# PRKAR2A – cAMP-dependent protein kinase type II-alpha regulatory subunit in Macaca mulatta

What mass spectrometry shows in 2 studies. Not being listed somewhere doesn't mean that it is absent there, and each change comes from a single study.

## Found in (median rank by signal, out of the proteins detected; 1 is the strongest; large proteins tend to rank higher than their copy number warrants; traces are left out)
* seminal plasma [rank 180 of 1600 (1 study)]
* primary visual cortex [rank 390 of 1200 (1 study)]
* entorhinal cortex [rank 420 of 1300 (1 study)]